== Ketogenic diet with added medium-chain triglycerides versus control diet: acylcarnitines in WM3311 melanoma xenografts in mice ==

Mice with WM3311 human melanoma xenografts were fed either a control diet or a ketogenic diet. The ketogenic diet was based on long-chain triglycerides and supplemented with C8 and C10 medium-chain triglycerides. Tumor carnitine and acylcarnitines were quantified by targeted mass spectrometry.

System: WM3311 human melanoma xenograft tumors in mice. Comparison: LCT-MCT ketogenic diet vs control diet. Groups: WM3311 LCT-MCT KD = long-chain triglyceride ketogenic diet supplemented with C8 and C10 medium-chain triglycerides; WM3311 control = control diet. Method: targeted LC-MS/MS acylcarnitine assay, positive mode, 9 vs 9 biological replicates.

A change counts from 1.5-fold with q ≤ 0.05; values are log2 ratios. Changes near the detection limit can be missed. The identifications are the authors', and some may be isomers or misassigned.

Of 28 compounds tested, 7 were higher and none lower in “WM3311 LCT-MCT KD” than in “WM3311 control”.

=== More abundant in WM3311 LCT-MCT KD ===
Metabolite	Log2 ratio	Consistent replicates	q
CAR 4:0;OH	+1.4	9/9	0.0003
CAR 18:2	+0.8	9/9	0.02
CAR 6:0;OH	+0.8	9/9	0.008
CAR 16:0;OH	+0.7	8/9	0.03
Tetradecadienoic acid	+0.6	9/9	0.001
CAR 12:0;OH	+0.6	9/9	0.008
Hydroxyoctadecenoic acid	+0.6	9/9	0.02

All the significant changes are increases. Hydroxybutyrylcarnitine (CAR 4:0;OH) rises most, followed by linoleoylcarnitine (CAR 18:2) and several hydroxylated acylcarnitines (CAR 6:0;OH, 12:0;OH, 16:0;OH), which point to heavier fatty acid oxidation. Xenograft tissue contains host stroma and blood in addition to melanoma cells.